## Phosphosite changes in NMuMG mouse mammary epithelial cells expressing exon 18-truncated versus full-length Fgfr2 (1 to 253 of 1013)

Both lines are NMuMG mouse mammary epithelial cells that stably overexpress Fgfr2, either full-length or lacking exon 18, which encodes the receptor's C-terminal tail. The comparison isolates what the tail loss adds beyond receptor overexpression. Phosphopeptides were enriched from whole-cell digests by iron IMAC.

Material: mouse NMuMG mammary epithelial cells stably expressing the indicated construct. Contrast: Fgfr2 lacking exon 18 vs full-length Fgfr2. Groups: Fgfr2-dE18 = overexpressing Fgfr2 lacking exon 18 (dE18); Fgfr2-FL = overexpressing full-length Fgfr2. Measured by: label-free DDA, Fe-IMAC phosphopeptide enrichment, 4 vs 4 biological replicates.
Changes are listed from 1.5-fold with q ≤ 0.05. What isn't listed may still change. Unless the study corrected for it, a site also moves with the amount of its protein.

Of 7624 phosphorylation sites tested, 600 were higher and 413 lower in “Fgfr2-dE18” than in “Fgfr2-FL”.

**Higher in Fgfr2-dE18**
• Dlg3 Y705 – Disks large homolog 3 [P70175] [11-fold, 4/4 agree]
• Prrc2c S901 – Protein PRRC2C [Q3TLH4] [8.3-fold, 4/4 agree]
• Rps6 S235 – Small ribosomal subunit protein eS6 [P62754] [7.2-fold, 4/4 agree]
• Dpysl3 S522 – Dihydropyrimidinase-related protein 3 [Q62188] [6.5-fold, 4/4 agree]
• Scrib Y986 – Protein scribble homolog [Q80U72] [5.6-fold, 4/4 agree]
• Dock7 S910 – Dedicator of cytokinesis protein 7 [Q8R1A4] [4.8-fold, 3/3 agree]
• Pin4 Y122 – Peptidyl-prolyl cis-trans isomerase NIMA-interacting 4 [Q9CWW6] [4.8-fold, 4/4 agree]
• Ppfibp1 S40 – Liprin-beta-1 [Q8C8U0] [4.4-fold, 4/4 agree]
• Rundc3a S366 – RUN domain-containing protein 3A [O08576] [4.4-fold, 4/4 agree]
• Rab11a Y8 – Ras-related protein Rab-11A [P62492] [4.3-fold, 4/4 agree]
• Map1b S1793 – Microtubule-associated protein 1B [P14873] [4.3-fold, 4/4 agree]
• Tmem245 S327 – Transmembrane protein 245 [B1AZA5] [4.2-fold, 4/4 agree]
• Myh9 Y9 – Myosin-9 [Q8VDD5] [4.2-fold, 4/4 agree]
• Cnksr2 S390 – Connector enhancer of kinase suppressor of ras 2 [Q80YA9] [4.1-fold, 4/4 agree]
• Dlg1 Y761 – Disks large homolog 1 [Q811D0] [4-fold, 4/4 agree]
• Znrf2 S147 – E3 ubiquitin-protein ligase ZNRF2 [Q71FD5] [4-fold, 4/4 agree]
• Slc20a2 Y354 – Sodium-dependent phosphate transporter 2 [Q80UP8] [3.9-fold, 4/4 agree]
• Errfi1 Y393 – ERBB receptor feedback inhibitor 1 [Q99JZ7] [3.9-fold, 4/4 agree]
• Arhgap35 S1150 – Rho GTPase-activating protein 35 [Q91YM2] [3.9-fold, 4/4 agree]
• Mast4 S1776 – Microtubule-associated serine/threonine-protein kinase 4 [Q811L6] [3.8-fold, 4/4 agree]
• Eif1 Y30 – Eukaryotic translation initiation factor 1 [P48024] [3.8-fold, 4/4 agree]
• Fam110c S350 – Protein FAM110C [Q8VE94] [3.8-fold, 4/4 agree]
• Nes S894 – Nestin [Q6P5H2] [3.8-fold, 4/4 agree]
• Peak1 T294 – Inactive tyrosine-protein kinase PEAK1 [Q69Z38] [3.8-fold, 2/2 agree]
• Errfi1 S251 – ERBB receptor feedback inhibitor 1 [Q99JZ7] [3.8-fold, 4/4 agree]
• Cnksr2 S906 – Connector enhancer of kinase suppressor of ras 2 [Q80YA9] [3.7-fold, 4/4 agree]
• Rbms3 S39 – RNA-binding motif, single-stranded-interacting protein 3 [Q8BWL5] [3.7-fold, 4/4 agree]
• Pak1 S223 – Serine/threonine-protein kinase PAK 1 [O88643] [3.6-fold, 4/4 agree]
• Rap1gap S484 – Rap1 GTPase-activating protein 1 [A2ALS5] [3.6-fold, 4/4 agree]
• Eif4b S230 – Eukaryotic translation initiation factor 4B [Q8BGD9] [3.5-fold, 4/4 agree]
• Dnaja1 S83 – DnaJ homolog subfamily A member 1 [P63037] [3.3-fold, 4/4 agree]
• Guk1 Y53 – Guanylate kinase [Q64520] [3.3-fold, 4/4 agree]
• Araf S186 – Serine/threonine-protein kinase A-Raf [P04627] [3.3-fold, 4/4 agree]
• Peak1 S1050 – Inactive tyrosine-protein kinase PEAK1 [Q69Z38] [3.3-fold, 4/4 agree]
• Cep170 S1407 – Centrosomal protein of 170 kDa [Q6A065] [3.3-fold, 4/4 agree]
• Eif1b Y30 – Eukaryotic translation initiation factor 1b [Q9CXU9] [3.2-fold, 4/4 agree]
• Calm3 Y100 – Calmodulin-3 [P0DP28] [3.2-fold, 4/4 agree]
• Zfp36l2 S127 – mRNA decay activator protein ZFP36L2 [P23949] [3.2-fold, 4/4 agree]
• Nes S731 – Nestin [Q6P5H2] [3.1-fold, 4/4 agree]
• Rtkn S448 – Rhotekin [Q8C6B2] [3-fold, 4/4 agree]
• Ncbp1 S22 – Nuclear cap-binding protein subunit 1 [Q3UYV9] [3-fold, 4/4 agree]
• Nes S353 – Nestin [Q6P5H2] [3-fold, 3/3 agree]
• Rab1b Y5 – Ras-related protein Rab-1B [Q9D1G1] [3-fold, 4/4 agree]
• Mast4 S2517 – Microtubule-associated serine/threonine-protein kinase 4 [Q811L6] [2.9-fold, 4/4 agree]
• Frmd4a S590 – FERM domain-containing protein 4A [Q8BIE6] [2.9-fold, 4/4 agree]
• Arhgef7 S236 – Rho guanine nucleotide exchange factor 7 [Q9ES28] [2.9-fold, 4/4 agree]
• Prrc2c S904 – Protein PRRC2C [Q3TLH4] [2.9-fold, 4/4 agree]
• Mdm2 S161 – E3 ubiquitin-protein ligase Mdm2 [P23804] [2.9-fold, 4/4 agree]
• Phf6 S138 – PHD finger protein 6 [Q9D4J7] [2.9-fold, 4/4 agree]
• Errfi1 S301 – ERBB receptor feedback inhibitor 1 [Q99JZ7] [2.9-fold, 4/4 agree]
• Cep170 S1008 – Centrosomal protein of 170 kDa [Q6A065] [2.9-fold, 4/4 agree]
• Fosl1 S267 – Fos-related antigen 1 [P48755] [2.8-fold, 4/4 agree]
• Rpp30 S251 – Ribonuclease P protein subunit p30 [O88796] [2.8-fold, 4/4 agree]
• Arhgef40 S1441 – Rho guanine nucleotide exchange factor 40 [Q3UPH7] [2.8-fold, 4/4 agree]
• Arhgef40 S1436 – Rho guanine nucleotide exchange factor 40 [Q3UPH7] [2.8-fold, 4/4 agree]
• Hmga1 S99 – High mobility group protein HMG-I/HMG-Y [P17095] [2.8-fold, 4/4 agree]
• Rtkn S106 – Rhotekin [Q8C6B2] [2.8-fold, 4/4 agree]
• Kif21a S855 – Kinesin-like protein KIF21A [Q9QXL2] [2.8-fold, 4/4 agree]
• Ptpn21 S658 – Tyrosine-protein phosphatase non-receptor type 21 [Q62136] [2.8-fold, 4/4 agree]
• Plin3 Y53 – Perilipin-3 [Q9DBG5] [2.8-fold, 4/4 agree]
• Slc2a1 S226 – Solute carrier family 2, facilitated glucose transporter member 1 [P17809] [2.8-fold, 4/4 agree]
• Ssr3 S105 – Translocon-associated protein subunit gamma [Q9DCF9] [2.8-fold, 4/4 agree]
• Rtn4 S223 – Reticulon-4 [Q99P72] [2.8-fold, 4/4 agree]

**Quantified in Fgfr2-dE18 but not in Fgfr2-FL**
• Plec S4413 – Plectin [Q9QXS1] [4/4 replicates]
• Eno1 Y287 – Alpha-enolase [P17182] [4/4 replicates]
• Plec S4633 – Plectin [Q9QXS1] [4/4 replicates]
• Rps6 S247 – Small ribosomal subunit protein eS6 [P62754] [4/4 replicates]
• Errfi1 S214 – ERBB receptor feedback inhibitor 1 [Q99JZ7] [4/4 replicates]
• Dock9 S936 – Dedicator of cytokinesis protein 9 [Q8BIK4] [4/4 replicates]
• Prrc2c S1965 – Protein PRRC2C [Q3TLH4] [4/4 replicates]
• Bad S112 – Bcl2-associated agonist of cell death [Q61337] [4/4 replicates]
• Eif4ebp2 T37 – Eukaryotic translation initiation factor 4E-binding protein 2 [P70445] [4/4 replicates]
• Nes S1481 – Nestin [Q6P5H2] [4/4 replicates]
• Obi1 S210 – ORC ubiquitin ligase 1 [Q8K2Y0] [4/4 replicates]
• Slc38a1 S25 and/or S28 – Sodium-coupled neutral amino acid symporter 1 [Q8K2P7] [4/4 replicates]
• Igf2r S2401 – Cation-independent mannose-6-phosphate receptor [Q07113] [4/4 replicates]
• Denr S73 – Density-regulated protein [Q9CQJ6] [4/4 replicates]
• Rpsa Y204 – Small ribosomal subunit protein uS2 [P14206] [4/4 replicates]
• Sox9 T236 – Transcription factor SOX-9 [Q04887] [4/4 replicates]
• Cic S1080 – Protein capicua homolog [Q924A2] [4/4 replicates]
• Smap2 Y96 – Stromal membrane-associated protein 2 [Q7TN29] [4/4 replicates]
• Peak1 S504 – Inactive tyrosine-protein kinase PEAK1 [Q69Z38] [4/4 replicates]
• Krt8 S482 – Keratin, type II cytoskeletal 8 [P11679] [4/4 replicates]
• Slc1a4 S507 – Neutral amino acid transporter A [O35874] [4/4 replicates]
• Fcho2 S387 – F-BAR domain only protein 2 [Q3UQN2] [4/4 replicates]
• Sox9 S223 – Transcription factor SOX-9 [Q04887] [4/4 replicates]
• Errfi1 T130 – ERBB receptor feedback inhibitor 1 [Q99JZ7] [4/4 replicates]
• Nes S1021 – Nestin [Q6P5H2] [4/4 replicates]
• Anxa2 Y188 – Annexin A2 [P07356] [4/4 replicates]
• Mapre1 S155 – Microtubule-associated protein RP/EB family member 1 [Q61166] [4/4 replicates]
• Slc20a2 S324 – Sodium-dependent phosphate transporter 2 [Q80UP8] [4/4 replicates]
• Cdc42bpb S1695 – Serine/threonine-protein kinase MRCK beta [Q7TT50] [4/4 replicates]
• Mid1ip1 S110 – Mid1-interacting protein 1 [Q9CQ20] [4/4 replicates]
• Rapgef2 S960 – Rap guanine nucleotide exchange factor 2 [Q8CHG7] [4/4 replicates]
• Araf T181 – Serine/threonine-protein kinase A-Raf [P04627] [4/4 replicates]
• Cttnbp2nl S562 – CTTNBP2 N-terminal-like protein [Q99LJ0] [4/4 replicates]
• Gtse1 S476 – G2 and S phase-expressed protein 1 [Q8R080] [4/4 replicates]
• Zdhhc5 S694 – Palmitoyltransferase ZDHHC5 [Q8VDZ4] [4/4 replicates]
• Cdk13 T871 – Cyclin-dependent kinase 13 [Q69ZA1] [4/4 replicates]
• Ttc14 T665 – Tetratricopeptide repeat protein 14 [Q9CSP9] [4/4 replicates]
• Fmnl2 S1015 – Formin-like protein 2 [A2APV2] [4/4 replicates]
• Triobp Y1974 – TRIO and F-actin-binding protein [Q99KW3] [4/4 replicates]
• Steap3 S2 – Metalloreductase STEAP3 [Q8CI59] [4/4 replicates]
• Hmgcs1 S495 – Hydroxymethylglutaryl-CoA synthase, cytoplasmic [Q8JZK9] [4/4 replicates]
• Dock9 S1284 – Dedicator of cytokinesis protein 9 [Q8BIK4] [4/4 replicates]
• F2r S423 – Proteinase-activated receptor 1 [P30558] [4/4 replicates]
• Arhgap35 S589 – Rho GTPase-activating protein 35 [Q91YM2] [4/4 replicates]
• Myh9 Y11 – Myosin-9 [Q8VDD5] [4/4 replicates]
• Syn1 S510 – Synapsin-1 [O88935] [4/4 replicates]
• Arhgef5 S612 – Rho guanine nucleotide exchange factor 5 [E9Q7D5] [4/4 replicates]
• Cbfb Y85 – Core-binding factor subunit beta [Q08024] [4/4 replicates]
• Mybbp1a T1256 – Myb-binding protein 1A [Q7TPV4] [4/4 replicates]
• Sh3pxd2a S721 – SH3 and PX domain-containing protein 2A [O89032] [4/4 replicates]
• Arhgef40 S995 – Rho guanine nucleotide exchange factor 40 [Q3UPH7] [4/4 replicates]
• Rbmx2 S144 – RNA-binding motif protein, X-linked 2 [Q8R0F5] [4/4 replicates]
• Rgl1 S520 – Ral guanine nucleotide dissociation stimulator-like 1 [Q60695] [4/4 replicates]
• Orc6 S206 – Origin recognition complex subunit 6 [Q9WUJ8] [4/4 replicates]
• Cttnbp2nl S559 – CTTNBP2 N-terminal-like protein [Q99LJ0] [4/4 replicates]
• Arhgef12 S190 – Rho guanine nucleotide exchange factor 12 [Q8R4H2] [4/4 replicates]
• Mark2 T593 – Serine/threonine-protein kinase MARK2 [Q05512] [4/4 replicates]
• Abcb1b S669 – ATP-dependent translocase ABCB1 [P06795] [4/4 replicates]
• Mast4 S1819 – Microtubule-associated serine/threonine-protein kinase 4 [Q811L6] [4/4 replicates]
• Sh3pxd2b S620 – SH3 and PX domain-containing protein 2B [A2AAY5] [4/4 replicates]
• Znf608 S963 – Zinc finger protein 608 [Q56A10] [4/4 replicates]
• Rai14 Y520 – Ankycorbin [Q9EP71] [4/4 replicates]
• Rtn4 S329 – Reticulon-4 [Q99P72] [4/4 replicates]
• Psme3 S24 – Proteasome activator complex subunit 3 [P61290] [4/4 replicates]

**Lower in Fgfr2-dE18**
• Lmna S575 – Prelamin-A/C [P48678] [25-fold, 2/2 agree]
• Plec S4625 – Plectin [Q9QXS1] [17-fold, 2/2 agree]
• Pcyt1a S343 – Choline-phosphate cytidylyltransferase A [P49586] [8.3-fold, 2/2 agree]
• Afap1l2 S414 – Actin filament-associated protein 1-like 2 [Q5DTU0] [5.8-fold, 4/4 agree]
• Arpp19 Y59 – cAMP-regulated phosphoprotein 19 [P56212] [4.7-fold, 3/3 agree]
• Sult1c2 T4 – Sulfotransferase 1C2 [Q9D939] [4.1-fold, 4/4 agree]
• Pde8a S452 – High affinity cAMP-specific and IBMX-insensitive 3',5'-cyclic phosphodiesterase 8A [O88502] [4-fold, 3/3 agree]
• Fgfr2 S452 – Fibroblast growth factor receptor 2 [P21803] [3.5-fold, 4/4 agree]
• Phactr4 S148 – Phosphatase and actin regulator 4 [Q501J7] [3.4-fold, 3/3 agree]
• Srrm2 S1038 – Serine/arginine repetitive matrix protein 2 [Q8BTI8] [3.4-fold, 4/4 agree]
• Bnip3l S61 – BCL2/adenovirus E1B 19 kDa protein-interacting protein 3-like [Q9Z2F7] [3.4-fold, 4/4 agree]
• Tbc1d17 S602 – TBC1 domain family member 17 [Q8BYH7] [3.3-fold, 4/4 agree]
• Niban2 S670 – Protein Niban 2 [Q8R1F1] [2.9-fold, 4/4 agree]
• Vcl S346 – Vinculin [Q64727] [2.8-fold, 3/3 agree]
• Tbc1d17 S604 – TBC1 domain family member 17 [Q8BYH7] [2.8-fold, 4/4 agree]
• Pxn S261 – Paxillin [Q8VI36] [2.8-fold, 3/3 agree]
• Bnip3l S64 – BCL2/adenovirus E1B 19 kDa protein-interacting protein 3-like [Q9Z2F7] [2.7-fold, 3/3 agree]
• Cavin2 S296 – Caveolae-associated protein 2 [Q63918] [2.7-fold, 4/4 agree]
• Limd1 S308 – LIM domain-containing protein 1 [Q9QXD8] [2.7-fold, 2/2 agree]
• Bicc1 S805 – Protein bicaudal C homolog 1 [Q99MQ1] [2.7-fold, 3/3 agree]
• Ablim1 S671 – Actin-binding LIM protein 1 [Q8K4G5] [2.6-fold, 3/3 agree]
• Fgfr2 S453 – Fibroblast growth factor receptor 2 [P21803] [2.6-fold, 4/4 agree]
• Aldh3a1 S446 – Aldehyde dehydrogenase, dimeric NADP-preferring [P47739] [2.6-fold, 2/2 agree]
• Rps27 Y31 – Small ribosomal subunit protein eS27 [Q6ZWU9] [2.6-fold, 3/3 agree]
• Cav2 S23 – Caveolin-2 [Q9WVC3] [2.5-fold, 4/4 agree]
• Ablim1 S470 – Actin-binding LIM protein 1 [Q8K4G5] [2.5-fold, 3/3 agree]
• Rps6ka3 S715 – Ribosomal protein S6 kinase alpha-3 [P18654] [2.5-fold, 4/4 agree]
• Sorbs2 S28 – Sorbin and SH3 domain-containing protein 2 [Q3UTJ2] [2.5-fold, 4/4 agree]
• Tns3 Y601 – Tensin-3 [Q5SSZ5] [2.5-fold, 2/2 agree]
• Nol4l S189 – Nucleolar protein 4-like [Q6DIB4] [2.4-fold, 2/2 agree]
• Limd1 S139 – LIM domain-containing protein 1 [Q9QXD8] [2.4-fold, 4/4 agree]
• Ablim1 S752 – Actin-binding LIM protein 1 [Q8K4G5] [2.4-fold, 3/3 agree]
• Bicc1 S635 – Protein bicaudal C homolog 1 [Q99MQ1] [2.4-fold, 2/2 agree]
• Plekha6 S933 – Pleckstrin homology domain-containing family A member 6 [Q7TQG1] [2.4-fold, 4/4 agree]
• Evpl S2026 – Envoplakin [Q9D952] [2.4-fold, 3/3 agree]
• Bicc1 S614 – Protein bicaudal C homolog 1 [Q99MQ1] [2.3-fold, 4/4 agree]
• Tns3 Y584 – Tensin-3 [Q5SSZ5] [2.3-fold, 4/4 agree]
• Nhsl2 S800 – NHS-like protein 2 [B1AXH1] [2.3-fold, 3/3 agree]
• Ablim1 S475 – Actin-binding LIM protein 1 [Q8K4G5] [2.3-fold, 4/4 agree]
• Tjp1 S912 – Tight junction protein 1 [P39447] [2.3-fold, 4/4 agree]
• Scel S264 – Sciellin [Q9EQG3] [2.3-fold, 4/4 agree]
• Pxn S258 – Paxillin [Q8VI36] [2.3-fold, 4/4 agree]
• Ablim1 S670 – Actin-binding LIM protein 1 [Q8K4G5] [2.3-fold, 4/4 agree]
• Vcam1 S166 – Vascular cell adhesion protein 1 [P29533] [2.3-fold, 3/3 agree]
• Vcan S2586 – Versican core protein [Q62059] [2.3-fold, 3/3 agree]
• Vcl T604 – Vinculin [Q64727] [2.3-fold, 3/3 agree]
• Synpo S833 – Synaptopodin [Q8CC35] [2.3-fold, 4/4 agree]
• Pdlim1 S130 – PDZ and LIM domain protein 1 [O70400] [2.2-fold, 2/2 agree]
• Mex3c S530 – RNA-binding E3 ubiquitin-protein ligase MEX3C [Q05A36] [2.2-fold, 2/2 agree]
• Tjp3 S111 – Tight junction protein ZO-3 [Q9QXY1] [2.2-fold, 4/4 agree]
• Tbc1d17 S608 – TBC1 domain family member 17 [Q8BYH7] [2.2-fold, 4/4 agree]
• Cavin2 S284 – Caveolae-associated protein 2 [Q63918] [2.2-fold, 3/3 agree]
• Tmpo S167 – Lamina-associated polypeptide 2, isoforms beta/delta/epsilon/gamma [Q61029-3] [2.2-fold, 3/3 agree]
• Epn3 T494 – Epsin-3 [Q91W69] [2.2-fold, 3/3 agree]
• Tns3 S690 – Tensin-3 [Q5SSZ5] [2.2-fold, 4/4 agree]
• Irs2 S796 – Insulin receptor substrate 2 [P81122] [2.1-fold, 3/3 agree]
• Vcl S290 – Vinculin [Q64727] [2.1-fold, 4/4 agree]
• Arvcf S337 – Splicing regulator ARVCF [P98203] [2.1-fold, 4/4 agree]
• Tns3 S686 – Tensin-3 [Q5SSZ5] [2.1-fold, 3/3 agree]
• Golim4 S328 – Golgi integral membrane protein 4 [Q8BXA1] [2.1-fold, 4/4 agree]
• Llgl2 S1006 – LLGL scribble cell polarity complex component 2 [Q3TJ91] [2.1-fold, 4/4 agree]
• Sorbs1 S254 – Sorbin and SH3 domain-containing protein 1 [Q62417] [2.1-fold, 2/2 agree]
• Sorbs2 S325 – Sorbin and SH3 domain-containing protein 2 [Q3UTJ2] [2.1-fold, 4/4 agree]

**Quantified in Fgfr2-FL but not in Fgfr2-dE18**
• Myo1e S1008 – Unconventional myosin-Ie [E9Q634] [4/4 replicates]
• Phactr4 S145 – Phosphatase and actin regulator 4 [Q501J7] [4/4 replicates]
• Synpo S765 and/or T769 – Synaptopodin [Q8CC35] [4/4 replicates]
• Eef2k S395 – Eukaryotic elongation factor 2 kinase [O08796] [4/4 replicates]
• Sav1 S95 – Protein salvador homolog 1 [Q8VEB2] [4/4 replicates]
• Irs2 S362 – Insulin receptor substrate 2 [P81122] [4/4 replicates]
• Clasrp S294 – CLK4-associating serine/arginine rich protein [Q8CFC7] [4/4 replicates]
• Atxn2l S27 – Ataxin-2-like protein [Q7TQH0] [4/4 replicates]
• Git2 S563 – ARF GTPase-activating protein GIT2 [Q9JLQ2] [4/4 replicates]
• Kif20a S542 – Kinesin-like protein KIF20A [P97329] [4/4 replicates]
• Pmf1 S19 – Polyamine-modulated factor 1 [Q9CPV5] [4/4 replicates]
• Ttc14 S666 – Tetratricopeptide repeat protein 14 [Q9CSP9] [4/4 replicates]
• Ncor2 S2410 – Nuclear receptor corepressor 2 [Q9WU42] [4/4 replicates]
• Tjp1 S280 and/or S284 – Tight junction protein 1 [P39447] [4/4 replicates]
• Tjp1 S277 – Tight junction protein 1 [P39447] [4/4 replicates]
• Sp100 S190 – Nuclear autoantigen Sp-100 [O35892] [4/4 replicates]
• Mon1a S56 – Vacuolar fusion protein MON1 homolog A [Q6PDG8] [4/4 replicates]
• Arrb1 S412 – Beta-arrestin-1 [Q8BWG8] [4/4 replicates]
• Arhgef7 S682 – Rho guanine nucleotide exchange factor 7 [Q9ES28] [4/4 replicates]
• Scel S10 – Sciellin [Q9EQG3] [4/4 replicates]
• Sorbs2 S319 – Sorbin and SH3 domain-containing protein 2 [Q3UTJ2] [4/4 replicates]
• Nucb1 S456 – Nucleobindin-1 [Q02819] [4/4 replicates]
• Madd S1237 – MAP kinase-activating death domain protein [Q80U28] [4/4 replicates]
• Crtc1 S421 – CREB-regulated transcription coactivator 1 [Q68ED7] [4/4 replicates]
• H2-D1 S359 – H-2 class I histocompatibility antigen, D-D alpha chain [P01900] [4/4 replicates]
• Pdcd4 S68 – Programmed cell death protein 4 [Q61823] [4/4 replicates]
• Map4k4 S646 – Mitogen-activated protein kinase kinase kinase kinase 4 [P97820] [4/4 replicates]
• Mprip S670 – Myosin phosphatase Rho-interacting protein [P97434] [4/4 replicates]
• Arhgap21 S1109 – Rho GTPase-activating protein 21 [Q6DFV3] [4/4 replicates]
• Cgnl1 S298 – Cingulin-like protein 1 [Q6AW69] [4/4 replicates]
• Slc4a4 S1034 – Electrogenic sodium bicarbonate cotransporter 1 [O88343] [4/4 replicates]
• Slc4a4 S1029 – Electrogenic sodium bicarbonate cotransporter 1 [O88343] [4/4 replicates]
• Bcar1 Y310 – Breast cancer anti-estrogen resistance protein 1 [Q61140] [4/4 replicates]
• Yap1 S367 – Transcriptional coactivator YAP1 [P46938] [4/4 replicates]
• Arhgap23 S607 – Rho GTPase-activating protein 23 [Q69ZH9] [4/4 replicates]
• Fbln2 S574 – Fibulin-2 [P37889] [4/4 replicates]
• Phactr4 T146 – Phosphatase and actin regulator 4 [Q501J7] [4/4 replicates]
• H2-K1 S354 – H-2 class I histocompatibility antigen, K-K alpha chain [P04223-2] [4/4 replicates]
• Rreb1 S1450 and/or S1452 – Ras-responsive element-binding protein 1 [Q3UH06] [4/4 replicates]
• Clec16a S406 – Protein CLEC16A [Q80U30] [4/4 replicates]
• Bicc1 S681 – Protein bicaudal C homolog 1 [Q99MQ1] [4/4 replicates]
• Med26 S435 – Mediator of RNA polymerase II transcription subunit 26 [Q7TN02] [4/4 replicates]
• Rb1cc1 S261 – RB1-inducible coiled-coil protein 1 [Q9ESK9] [4/4 replicates]
• Ajuba S89 – LIM domain-containing protein ajuba [Q91XC0] [4/4 replicates]
• Scel S171 – Sciellin [Q9EQG3] [4/4 replicates]
• Atm S1987 – Serine-protein kinase ATM [Q62388] [4/4 replicates]
• Helb T965 – DNA helicase B [Q6NVF4] [4/4 replicates]
• Shroom1 S224 – Protein Shroom1 [Q5SX79] [4/4 replicates]
• Kansl1l S466 – KAT8 regulatory NSL complex subunit 1-like protein [Q5DTI6] [4/4 replicates]
• Mtmr10 S745 – Myotubularin-related protein 10 [Q7TPM9] [4/4 replicates]
• Larp4 S396 – La-related protein 4 [Q8BWW4] [4/4 replicates]
• Taf6 S673 – Transcription initiation factor TFIID subunit 6 [Q62311] [4/4 replicates]
• Plekhg2 T1215 – Pleckstrin homology domain-containing family G member 2 [Q6KAU7] [4/4 replicates]
• Mtch1 S381 – Mitochondrial carrier homolog 1 [Q791T5] [4/4 replicates]
• Arhgap12 S199 – Rho GTPase-activating protein 12 [Q8C0D4] [4/4 replicates]
• Q8K1L6 T79 – Uncharacterized protein C16orf74 homolog [4/4 replicates]
• Shtn1 S249 – Shootin-1 [Q8K2Q9] [4/4 replicates]
• Shroom1 S133 – Protein Shroom1 [Q5SX79] [4/4 replicates]
• Epb41l1 S721 – Band 4.1-like protein 1 [Q9Z2H5] [4/4 replicates]
• Dennd1b S571 – DENN domain-containing protein 1B [Q3U1T9] [4/4 replicates]
• Arfgef1 S664 – Brefeldin A-inhibited guanine nucleotide-exchange protein 1 [G3X9K3] [4/4 replicates]
• Rab3gap1 S579 and/or S581 – Rab3 GTPase-activating protein catalytic subunit [Q80UJ7] [4/4 replicates]
• Cdc42ep3 S144 – Cdc42 effector protein 3 [Q9CQC5] [4/4 replicates]

Sites downstream of mTOR and MAPK–RSK signalling rise with the truncated receptor, including ribosomal protein S6 S235 and S247, Bad S112 and Eif4ebp2 T37, along with the feedback inhibitor Errfi1. Fgfr2 S452 and S453 are lower, which may partly reflect different transgene levels and not only altered signalling.